== Mesocricetus auratus LOC101831620 – Tubulin alpha chain ==

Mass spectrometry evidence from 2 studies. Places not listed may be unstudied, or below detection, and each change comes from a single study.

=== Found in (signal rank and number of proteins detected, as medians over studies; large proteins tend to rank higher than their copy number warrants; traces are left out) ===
* inferior colliculus; no. 65 of 5000 (1 study)
* BHK-21 cells; no. 180 of 7000 (1 study)

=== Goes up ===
* 4 °C cold exposure vs 37 °C — hamster BHK-21 fibroblast cells — 1.3× (n=4)